NDE1 Nuclear distribution protein nudE homolog 1 in Homo sapiens [Q9NXR1] (entries 1 to 219 of 438)

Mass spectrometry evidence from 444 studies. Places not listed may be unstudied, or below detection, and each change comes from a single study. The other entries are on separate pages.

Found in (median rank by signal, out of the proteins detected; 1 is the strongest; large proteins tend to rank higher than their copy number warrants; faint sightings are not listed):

SK-MEL-2 cells — #230 of 6600 (1 study)
EBC-1 cells — #340 of 7100 (1 study)
143B cells — #670 of 4500 (1 study)
SD-1 cells — #810 of 5700 (1 study)
lung tumor — #960 of 6800 (2 studies, 270 to 1600)
hematopoietic stem cells — #770 of 3500 (1 study)
KG-1a cells — #1200 of 6000 (1 study)
PL-21 cells — #1300 of 5700 (1 study)
iPSC-derived midbrain progenitor cells — #1500 of 6700 (1 study)
GSC456 glioblastoma stem cells — #1500 of 7000 (1 study)
KG-1 cells — #1400 of 6000 (1 study)
SKM-1 cells — #1400 of 6000 (1 study)
BEAS-2B cells — #1400 of 5100 (2 studies, 590 to 2300)
SET-2 cells — #1600 of 5900 (1 study)
UT-7 cells — #1600 of 5900 (1 study)
RS4;11 cells — #1600 of 5800 (1 study)
1BR3-hTERT cells — #1800 of 7400 (1 study)
OCI-AML2 cells — #1700 of 6100 (1 study)
MD55A3 cells — #1900 of 7700 (1 study)
EOL-1 cells — #1700 of 5900 (1 study)
foreskin fibroblasts — #1900 of 7200 (1 study)
LX-2 cells — #1900 of 7300 (2 studies, 1700 to 2100)
ML-2 cells — #1700 of 5800 (1 study)
OCI-AML3 cells — #1800 of 6000 (1 study)
ME-1 cells — #1800 of 5800 (1 study)
MM6 cells — #1800 of 5900 (1 study)
NB4 cells — #1800 of 6000 (1 study)
HEL92.1.7 cells — #1800 of 5800 (1 study)
monocyte-derived mature dendritic cells (Homo sapiens with Human alphaherpesvirus 1) — #1500 of 3900 (1 study)
monocyte-derived mature dendritic cells (Homo sapiens with Human alphaherpesvirus 2) — #1500 of 3900 (1 study)
OCI-AML5 cells — #1900 of 5900 (1 study)
ABC-1 cells — #1400 of 3300 (1 study)
UM-UC-3 cells — #1800 of 5200 (1 study)
mature monocyte-derived dendritic cells (Homo sapiens with human herpesvirus 2) — #1500 of 3800 (1 study)
SIG-M5 cells — #1900 of 5800 (1 study)
T24 cells — #1900 of 5700 (3 studies, 1500 to 3900)
mature monocyte-derived dendritic cells (Homo sapiens with human herpesvirus 1) — #1600 of 3800 (1 study)
embryoid bodies — #2200 of 7200 (1 study)
mature monocyte-derived dendritic cells — #1600 of 3800 (1 study)
OCI-Ly1 cells — #2300 of 7900 (1 study)
Hs 578T cells — #2000 of 5500 (1 study)
1321N1 cells — #2800 of 11000 (1 study)
Mast97 cells — #2600 of 8700 (1 study)
bronchial epithelial cells — #2000 of 5500 (1 study)
monocyte-derived mature dendritic cells — #1700 of 3900 (1 study)
RC-K8 cells — #2500 of 7800 (1 study)
VCaP cells — #2300 of 7100 (1 study)
bronchial epithelial cells (Homo sapiens with Severe acute respiratory syndrome coronavirus 2) — #2000 of 5400 (1 study)
appendix — #1300 of 2000 (1 study)
MAST109 cells — #2700 of 8700 (1 study)
SK-MEL-28 cells — #3000 of 11000 (1 study)
PLB-985 cells — #2200 of 5900 (1 study)
RCC4 cells — #2300 of 6300 (1 study)
K029A cells — #2400 of 6600 (1 study)
NB1 cells — #2700 of 8300 (2 studies, 2200 to 3100)
Ishikawa cells — #2400 of 6800 (1 study)
melanoma — #2600 of 7400 (2 studies, 2200 to 3000)
bronchial epithelial cells (Homo sapiens with Severe acute respiratory syndrome-related coronavirus) — #2200 of 5400 (1 study)
articular chondrocytes — #2600 of 7200 (1 study)
Mono-Mac-6 cells — #2400 of 6000 (1 study)
A375R cells — #2300 of 5600 (1 study)
BT40 cells — #2100 of 4600 (1 study)
DKFZ-BT40 cells — #2300 of 5600 (1 study)
NALM-6 cells — #2800 of 8100 (1 study)
MOLM-13 cells — #2400 of 5800 (3 studies, 1900 to 4600)
HBEC3-KT cells — #2100 of 4600 (1 study)
HLE-B3 cells — #2100 of 4600 (1 study)
hTERT RPE-1 cells — #2800 of 7800 (2 studies)
monocytes — #1900 of 3400 (2 studies, 1700 to 2100)
pancreatic cancer cell lines — #1900 of 3500 (1 study)
synovial fibroblasts — #2000 of 4100 (2 studies, 850 to 3200)
OECM-1 cells — #2600 of 6700 (1 study)
KBM-7 cells — #2800 of 7500 (1 study)
cerebellum — #2100 of 3900 (1 study)
KGN cells — #2200 of 4200 (2 studies, 1800 to 2600)
TEX cells — #2700 of 6800 (1 study)
medulla oblongata — #1800 of 2900 (1 study)
AsPC-1 cells — #2500 of 5300 (2 studies, 2300 to 2600)
T cells — #2200 of 4400 (3 studies, 2000 to 2400)
U-87 MG cells — #3000 of 7900 (2 studies, 2700 to 3300)
Hs 766T cells — #1800 of 2700 (1 study)
temporal lobe — #2100 of 3800 (1 study)
kidney cortex — #2700 of 6200 (1 study)
U937 cells — #2700 of 6100 (4 studies, 2000 to 3500)
dermal fibroblasts — #2500 of 5400 (4 studies, 2400 to 4600)
KCNR cells — #3300 of 8700 (1 study)
mesenchymal stem cells — #3000 of 7500 (1 study)
T-ALL cells — #3100 of 7500 (1 study)
MEL202 R625G-DEG cells — #3200 of 7900 (1 study)
MIA PaCa-2 cells — #2800 of 6100 (5 studies, 2300 to 3500)
WM239A cells — #3100 of 7200 (1 study)
451Lu cells — #2300 of 4000 (1 study)
colorectal cancer organoids — #2900 of 6400 (1 study)
CD4+ T cells — #3200 of 7700 (2 studies, 2600 to 3900)
leukemic stem/progenitor cells — #3300 of 7800 (1 study)
QBI-293 cells — #3100 of 7000 (1 study)
RKO cells — #3200 of 7100 (4 studies, 2900 to 3700)
bone marrow mesenchymal stromal cells — #2900 of 5800 (1 study)
glioblastoma cells — #3500 of 8700 (2 studies, 2400 to 4600)
MOLT-4 cells — #2800 of 5600 (2 studies, 2700 to 3000)
OVCAR-8 cells — #3000 of 6300 (2 studies, 2100 to 3900)
valve interstitial cells — #3300 of 7600 (1 study)
induced regulatory T cells — #2200 of 3500 (1 study)
A375 cells — #3000 of 6200 (10 studies, middle half 2200 to 3600)
neutrophils — #2200 of 3200 (3 studies, 1100 to 2500)
A549-ACE2 cells (Homo sapiens with Severe acute respiratory syndrome-related coronavirus) — #2900 of 5700 (1 study)
peripheral blood mononuclear cells — #3000 of 6100 (4 studies, 2700 to 3300)
organotypic epidermis — #3100 of 6700 (1 study)
HaCaT cells — #3500 of 8400 (3 studies, 3100 to 4200)
MFM223 and MDA-MB-231 cells — #3200 of 6900 (1 study)
T47D cells — #3000 of 5900 (3 studies, 1800 to 3700)
mobilized peripheral blood CD34+ cells — #3500 of 8300 (1 study)
MDA-MB-468 cells — #3600 of 8800 (2 studies, 3100 to 4100)
activated CD4+ T cells — #2300 of 3400 (1 study)
white matter — #2300 of 3600 (1 study)
skin — #2600 of 4300 (2 studies, 2200 to 2900)
cultured adipocytes — #3000 of 6000 (1 study)
neural progenitor cells — #2700 of 4700 (2 studies, 1200 to 4200)
HepG2 cells — #3500 of 7800 (12 studies, middle half 3200 to 4500)
A1847 cells — #2600 of 4400 (1 study)
brain — #2500 of 3800 (1 study)
HL-60 cells — #3000 of 5500 (4 studies, 2400 to 3600)
Hep3B2.1-7 cells — #3200 of 6600 (1 study)
SUM159PT cells — #3200 of 6400 (3 studies, 3100 to 3500)
AC16 cells — #3200 of 6500 (2 studies, 2900 to 3500)
BxPC-3 cells — #2300 of 3400 (2 studies)
SK-N-BE(2) cells — #3500 of 7600 (1 study)
patient-derived glioblastoma cells — #2600 of 4100 (1 study)
KYSE-270 cells — #3700 of 8300 (1 study)
A-498 cells — #3500 of 7400 (1 study)
blood — #2300 of 3400 (1 study)
LM2 cells — #3500 of 7400 (1 study)
U251 cells — #3300 of 6500 (2 studies, 2400 to 4200)
EA.hy926 cells — #3600 of 7900 (2 studies, 3400 to 3700)
U2OS cells — #3400 of 7000 (10 studies, middle half 2900 to 4200)
Capan-2 cells — #2900 of 4900 (1 study)
MM.1S cells — #3400 of 6800 (5 studies, 1700 to 3800)
U1 cells (Homo sapiens with Human immunodeficiency virus 1) — #3300 of 6400 (1 study)
lymphoma cell lines — #3900 of 9100 (1 study)
SW1990 cells — #3400 of 7000 (1 study)
HEK293A cells — #2700 of 4400 (1 study)
BT-20 cells — #3700 of 8100 (1 study)
COR-L24 cells — #3800 of 8500 (1 study)
Kasumi-1 cells — #2900 of 5000 (2 studies, 2400 to 3400)
HCCLM3 cells — #3200 of 5800 (1 study)
AML cells — #3200 of 6000 (3 studies, 3200 to 3600)
osteoblasts — #3500 of 7100 (1 study)
HMy2.C1R cells — #3600 of 7700 (1 study)
iPSC-derived microglia — #3400 of 6500 (1 study)
OE33 cells — #3100 of 5500 (1 study)
right atrium — #3000 of 5200 (1 study)
K562 cells — #3500 of 7000 (12 studies, middle half 2900 to 4300)
tumor pericytes — #3200 of 5600 (1 study)
cultured breast cell line — #3500 of 6900 (1 study)
Panc-1 cells — #3400 of 6600 (5 studies, 2700 to 3600)
osteosarcoma cells — #3600 of 7100 (1 study)
HaCaT cells (Homo sapiens with Human alphaherpesvirus 1) — #3400 of 6600 (1 study)
AMO-1 cells — #3100 of 5300 (1 study)
CD34+ hematopoietic stem/progenitor cells — #3500 of 7000 (1 study)
A549 cells (Homo sapiens with Human adenovirus C serotype 5) — #3200 of 5600 (1 study)
aortic smooth muscle cells — #3100 of 5300 (1 study)
IMR-90 cells — #3700 of 7500 (1 study)
A549-ACE2 cells (Homo sapiens with Severe acute respiratory syndrome coronavirus 2) — #3300 of 6000 (2 studies, 2900 to 3700)
MV4-11 cells — #3500 of 6700 (5 studies, 1700 to 4900)
Flp-In T-REx 293 cells — #3900 of 8300 (1 study)
glioma stem cells — #4000 of 8500 (2 studies, 3600 to 4300)
BT-549 cells — #3600 of 7000 (3 studies, 2400 to 3700)
A549-ACE2 cells — #3300 of 6000 (2 studies, 2800 to 3900)
SNU-423 cells — #3500 of 6600 (1 study)
interventricular septum — #3200 of 5400 (1 study)
ARPE-19 cells — #3500 of 6600 (2 studies, 3300 to 3800)
PNT1A cells — #3200 of 5300 (1 study)
293T cells — #3800 of 7600 (1 study)
Caco-2 cells — #3700 of 7100 (2 studies, 2800 to 4600)
blood neutrophils — #2800 of 4000 (3 studies, 2600 to 3100)
breast tumor — #3300 of 5700 (2 studies, 2800 to 3800)
NT2-D1 cells — #3000 of 4800 (1 study)
giant cell tumor of bone cells — #3700 of 7000 (1 study)
HEK293 cells — #3800 of 7600 (18 studies, middle half 2800 to 4700)
entorhinal cortex — #3000 of 4800 (1 study)
PSN1 cells — #4100 of 8900 (1 study)
prostate cancer cells — #4300 of 9600 (1 study)
SH-SY5Y cells — #4100 of 8700 (7 studies, 2400 to 4600)
bone marrow mesenchymal stem cells — #3700 of 7100 (1 study)
brain microvascular endothelial cells — #3200 of 5300 (3 studies, 3000 to 3400)
293T cells (Homo sapiens with Severe acute respiratory syndrome coronavirus 2) — #3900 of 7600 (1 study)
Huh7 cells (Homo sapiens with Severe acute respiratory syndrome coronavirus 2) — #3900 of 7600 (1 study)
SW620 cells — #3800 of 7200 (2 studies, 3500 to 4200)
2-cell embryo — #3500 of 6100 (1 study)
Jurkat cells — #3800 of 7100 (10 studies, middle half 3300 to 4100)
ovarian clear cell carcinoma cells — #3500 of 6100 (1 study)
iPSC-derived astrocytes (Homo sapiens with JC polyomavirus) — #3900 of 7600 (1 study)
GP2d cells — #3500 of 6200 (1 study)
HCT116 cells — #3800 of 7200 (13 studies, middle half 3600 to 4300)
SU.86.86 cells — #4000 of 7900 (1 study)
MCF7 and T47D cells — #3900 of 7400 (1 study)
MDA-MB-231 cells — #3700 of 6500 (12 studies, middle half 2300 to 4300)
NCI-H1568 cells — #3800 of 7200 (1 study)
SNU-C5 cells — #4100 of 8000 (1 study)
pancreatic cancer cells — #3800 of 7000 (2 studies, 3700 to 3900)
GAMG cells — #3800 of 7000 (2 studies, 3600 to 4000)
LS174T cells — #3500 of 6000 (1 study)
PC-3 cells — #4000 of 7500 (4 studies, 3700 to 4400)
BJ-5ta cells — #3700 of 6400 (1 study)
head and neck squamous cell carcinoma tumor — #4400 of 9200 (1 study)
HT-29 cells — #4200 of 8300 (4 studies, 3200 to 6400)
HUVEC — #4300 of 8900 (2 studies, 3500 to 5100)
colon — #3200 of 4800 (1 study)
SNU-C5 cells (Homo sapiens with Escherichia coli) — #4400 of 9100 (1 study)
iPSC-derived retinal pigment epithelium — #4000 of 7600 (1 study)
TT cells — #4100 of 8100 (1 study)
HEK293T cells — #3900 of 7200 (13 studies, middle half 2500 to 4200)
JJN-3 cells — #4300 of 8400 (1 study)
T-REx-293 cells — #4400 of 8900 (1 study)
DLD-1 cells — #4500 of 9300 (2 studies, 3400 to 5600)
THP-1 macrophages — #3700 of 6300 (2 studies, 3300 to 4200)
SW480 cells — #4200 of 7900 (5 studies, 3400 to 5700)
dermal lymphatic endothelial cells — #3200 of 4600 (1 study)
LPS141 cells — #3800 of 6600 (1 study)